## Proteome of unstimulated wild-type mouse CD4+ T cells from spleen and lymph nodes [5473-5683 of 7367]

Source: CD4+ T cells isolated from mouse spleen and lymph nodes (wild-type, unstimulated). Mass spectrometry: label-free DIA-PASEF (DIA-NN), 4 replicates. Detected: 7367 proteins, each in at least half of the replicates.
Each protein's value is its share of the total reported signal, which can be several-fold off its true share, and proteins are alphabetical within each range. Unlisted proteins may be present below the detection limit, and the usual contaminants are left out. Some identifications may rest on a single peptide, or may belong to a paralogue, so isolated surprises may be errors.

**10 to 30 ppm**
Aars2 – Alanine--tRNA ligase, mitochondrial
Abat – 4-aminobutyrate aminotransferase, mitochondrial
Adat1 – tRNA-specific adenosine deaminase 1
Adat3 – Probable inactive tRNA-specific adenosine deaminase-like protein 3
Ahi1 – Jouberin
Akr1b7 – Aldo-keto reductase family 1 member B7
Alcam – CD166 antigen
Alg10b – Dol-P-Glc:Glc(2)Man(9)GlcNAc(2)-PP-Dol alpha-1,2-glucosyltransferase
Alg11 – GDP-Man:Man(3)GlcNAc(2)-PP-Dol alpha-1,2-mannosyltransferase
Alg13 – UDP-N-acetylglucosamine transferase subunit ALG13
Anpep – Aminopeptidase N
Atg101 – Autophagy-related protein 101
Atg13 – Autophagy-related protein 13
Atn1 – Atrophin-1
Atp4a – Potassium-transporting ATPase alpha chain 1
Atr – Serine/threonine-protein kinase ATR
Atxn1 – Ataxin-1
Avl9 – Late secretory pathway protein AVL9 homolog
B3gat3 – Galactosylgalactosylxylosylprotein 3-beta-glucuronosyltransferase 3
Bcas3 – BCAS3 microtubule associated cell migration factor
Bcl9 – B-cell CLL/lymphoma 9 protein
Bclaf3 – BCLAF1 and THRAP3 family member 3
Bicdl1 – BICD family-like cargo adapter 1
Borcs7 – BLOC-1-related complex subunit 7
Ccdc88c – Protein Daple
Cct6b – T-complex protein 1 subunit zeta-2
Cd274 – Programmed cell death 1 ligand 1
Cdc123 – Translation initiation factor eIF2 assembly protein
Cdc42se2 – CDC42 small effector protein 2
Cdh5 – Cadherin-5
Cenpi – Centromere protein I
Cenpq – Centromere protein Q
Cenpu – Centromere protein U
Cert1 – Ceramide transfer protein
Chaf1a – Chromatin assembly factor 1 subunit A
Chaf1b – Chromatin assembly factor 1 subunit B
Cit – Citron Rho-interacting kinase
Clu – Clusterin
Cntrob – Centrobin
Cog8 – Conserved oligomeric Golgi complex subunit 8
Commd10 – COMM domain-containing protein 10
Commd5 – COMM domain-containing protein 5
Commd7 – COMM domain-containing protein 7
Cpt1b – Carnitine O-palmitoyltransferase 1, muscle isoform
Cyp20a1 – Cytochrome P450 20A1
Cyp4f40 – Cytochrome P450, family 4, subfamily f, polypeptide 40
Ddx19b – RNA helicase
Dennd1b – DENN domain-containing protein 1B
Drosha – Ribonuclease 3
Dusp12 – Dual specificity protein phosphatase 12
Eif4e3 – Eukaryotic translation initiation factor 4E type 3
Elp6 – Elongator complex protein 6
Emc4 – ER membrane protein complex subunit 4
Enpp4 – Bis(5'-adenosyl)-triphosphatase enpp4
Eogt – EGF domain-specific O-linked N-acetylglucosamine transferase
Epc2 – Enhancer of polycomb homolog 2
Erf – ETS domain-containing transcription factor ERF
Ergic2 – Endoplasmic reticulum-Golgi intermediate compartment protein 2
Erlin1 – Erlin-1
Etnk1 – Ethanolamine kinase 1
Evi2b – Protein EVI2B
F10 – Coagulation factor X
Fam118b – Protein FAM118B
Fam177a1 – Protein FAM177A1
Fam20b – Glycosaminoglycan xylosylkinase
Fbxo4 – F-box only protein 4
Frmd4a – FERM domain-containing protein 4A
Fxr2 – RNA-binding protein FXR2
Gcc2 – GRIP and coiled-coil domain-containing protein 2
Gins3 – DNA replication complex GINS protein PSF3
Gnaq – Guanine nucleotide-binding protein G(q) subunit alpha
Gp9 – Platelet glycoprotein IX
Gpbp1 – Vasculin
Gpsm1 – G-protein-signaling modulator 1
Gse1 – Genetic suppressor element 1
Gtpbp3 – 5-taurinomethyluridine-[tRNA] synthase subunit GTPB3, mitochondrial
H2-Q10 – H-2 class I histocompatibility antigen, Q10 alpha chain
Haspin – Serine/threonine-protein kinase haspin
Haus1 – HAUS augmin-like complex subunit 1
Herpud2 – Homocysteine-responsive endoplasmic reticulum-resident ubiquitin-like domain member 2 protein
Ifrd2 – Interferon-related developmental regulator 2
Igfbp7 – Insulin-like growth factor-binding protein 7
Ighv14-3 – Immunoglobulin heavy variable V14-3
Igkv15-103 – Immunoglobulin kappa chain variable 15-103
Irf8 – Interferon regulatory factor 8
Jmjd1c – Probable JmjC domain-containing histone demethylation protein 2C
Kat14 – Cysteine-rich protein 2-binding protein
Kat2b – Histone acetyltransferase KAT2B
Kidins220 – Kinase D-interacting substrate 220
Kif15 – Kinesin-like protein KIF15
Kif20b – Kinesin-like protein KIF20B
Klf16 – Krueppel-like factor 16
Kmt5b – Histone-lysine N-methyltransferase KMT5B
L3mbtl3 – Lethal(3)malignant brain tumor-like protein 3
Lamtor2 – Ragulator complex protein LAMTOR2
Lcn2 – Neutrophil gelatinase-associated lipocalin
Lcor – Ligand-dependent corepressor
Lct – Lactase
Lfng – Beta-1,3-N-acetylglucosaminyltransferase lunatic fringe
Lima1 – LIM domain and actin-binding protein 1
Lin54 – Protein lin-54 homolog
Lipt1 – Lipoyl amidotransferase LIPT1, mitochondrial
Ltf – Lactotransferrin
Maoa – Amine oxidase [flavin-containing] A
Mark3 – MAP/microtubule affinity-regulating kinase 3
Maskbp3 – Multiple ankyrin repeats single KH domain-binding protein 3
Mbnl3 – Muscleblind-like protein 3
Med22 – Mediator of RNA polymerase II transcription subunit 22
Med26 – Mediator of RNA polymerase II transcription subunit 26
Med27 – Mediator of RNA polymerase II transcription subunit 27
Med28 – Mediator of RNA polymerase II transcription subunit 28
Med9 – Mediator of RNA polymerase II transcription subunit 9
Mettl9 – Protein-L-histidine N-pros-methyltransferase
Mlst8 – Target of rapamycin complex subunit LST8
Mon1a – Vacuolar fusion protein MON1 homolog A
Mprip – Myosin phosphatase Rho-interacting protein
Mrpl57 – Large ribosomal subunit protein mL63
Mrps10 – Small ribosomal subunit protein uS10m
Mrps18a – Large ribosomal subunit protein mL66
Mrps2 – Small ribosomal subunit protein uS2m
Mtif3 – Translation initiation factor IF-3, mitochondrial
Mus81 – Structure-specific endonuclease subunit MUS81
Mvb12a – Multivesicular body subunit 12A
Mysm1 – Deubiquitinase MYSM1
Naa40 – N-alpha-acetyltransferase 40
Nadsyn1 – Glutamine-dependent NAD(+) synthetase
Ncapg – Non-SMC condensin I complex, subunit G
Necap1 – Adaptin ear-binding coat-associated protein 1
Nedd4l – E3 ubiquitin-protein ligase NEDD4-like
Nmnat1 – Nicotinamide/nicotinic acid mononucleotide adenylyltransferase 1
Odr4 – Protein odr-4 homolog
Ogfod1 – Prolyl 3-hydroxylase OGFOD1
Ostc – Oligosaccharyltransferase complex subunit OSTC
P2ry10 – Putative P2Y purinoceptor 10
Palld – Palladin
Pax5 – Paired box protein Pax-5
Pdcd2l – Programmed cell death protein 2-like
Pdk2 – [Pyruvate dehydrogenase (acetyl-transferring)] kinase isozyme 2, mitochondrial
Pdp2 – [Pyruvate dehydrogenase [acetyl-transferring]]-phosphatase 2, mitochondrial
Pdrg1 – p53 and DNA damage-regulated protein 1
Pgm2l1 – Glucose 1,6-bisphosphate synthase
Phykpl – 5-phosphohydroxy-L-lysine phospho-lyase
Pibf1 – Progesterone immunomodulatory-binding factor 1
Pigx – GPI alpha-1,4-mannosyltransferase I, stabilizing subunit
Pik3ip1 – Phosphoinositide-3-kinase-interacting protein 1
Polr3e – DNA-directed RNA polymerase III subunit RPC5
Ppp2r3c – Serine/threonine-protein phosphatase 2A regulatory subunit B'' subunit gamma
Prag1 – Inactive tyrosine-protein kinase PRAG1
Prdm10 – PR domain zinc finger protein 10
Prelp – Prolargin
Prmt6 – Protein arginine N-methyltransferase 6
Psme4 – Proteasome activator complex subunit 4
Psmg4 – Proteasome assembly chaperone 4
Ptpmt1 – Phosphatidylglycerophosphatase and protein-tyrosine phosphatase 1
Ptpn9 – Tyrosine-protein phosphatase non-receptor type 9
Q3TTL0 – Uncharacterized protein C3orf38 homolog
R3hdm1 – R3H domain-containing 1
Rad17 – Cell cycle checkpoint protein RAD17
Rapgef1 – Rap guanine nucleotide exchange factor (GEF) 1
Rbfa – Putative ribosome-binding factor A, mitochondrial
Rbmxl1 – RNA binding motif protein, X-linked-like-1
Rere – Arginine-glutamic acid dipeptide repeats protein
Rnf169 – E3 ubiquitin-protein ligase RNF169
Rnf220 – E3 ubiquitin-protein ligase Rnf220
Romo1 – Reactive oxygen species modulator 1
Rsrc1 – Serine/Arginine-related protein 53
Rtn4ip1 – NAD(P)H oxidoreductase RTN4IP1, mitochondrial
Samd9l – Sterile alpha motif domain-containing protein 9-like
Scyl3 – Protein-associating with the carboxyl-terminal domain of ezrin
Sec24a – Protein transport protein Sec24A
Secisbp2 – Selenocysteine insertion sequence-binding protein 2
Septin8 – Septin-8
Serhl – Serine hydrolase-like protein
Setd1b – Histone-lysine N-methyltransferase SETD1B
Setd7 – Histone-lysine N-methyltransferase SETD7
Sinhcaf – SIN3-HDAC complex-associated factor
Slc25a15 – Mitochondrial ornithine transporter 1
Slc25a40 – Mitochondrial glutathione transporter SLC25A40
Slc38a10 – Solute carrier family 38 member 10
Slx4ip – Protein SLX4IP
Smarcad1 – SWI/SNF-related matrix-associated actin-dependent regulator of chromatin subfamily A containing DEAD/H box 1
Smn1 – Survival motor neuron protein
Smyd3 – Histone-lysine N-methyltransferase SMYD3
Snrnp25 – U11/U12 small nuclear ribonucleoprotein 25 kDa protein
Spns1 – Protein spinster homolog 1
Steap3 – Metalloreductase STEAP3
Stk3 – Serine/threonine-protein kinase 3
Strada – STE20-related kinase adapter protein alpha
Syap1 – Synapse-associated protein 1
Tgfbr1 – TGF-beta receptor type-1
Traf6 – TNF receptor-associated factor 6
Trim27 – Zinc finger protein RFP
Trip11 – Thyroid hormone receptor interactor 11
Tsc22d2 – TSC22 domain family protein 2
Ttc14 – Tetratricopeptide repeat protein 14
Tubb2b – Tubulin beta-2B chain
Tulp3 – Tubby-related protein 3
Uevld – Ubiquitin-conjugating enzyme E2 variant 3
Upf3b – UPF3 regulator of nonsense transcripts homolog B (yeast)
Uvssa – UV-stimulated scaffold protein A
Vps26c – Vacuolar protein sorting-associated protein 26C
Vps39 – Vam6/Vps39-like protein
Vps50 – Syndetin
Wdr20 – WD repeat-containing protein 20
Wdr59 – GATOR2 complex protein WDR59
Xiap – E3 ubiquitin-protein ligase XIAP
Zc3h12d – Probable ribonuclease ZC3H12D
Zc3h3 – Zinc finger CCCH domain-containing protein 3
Zfp275 – Zinc finger protein 275
Zfp292 – Zinc finger protein 292
Zmiz1 – Zinc finger MIZ domain-containing protein 1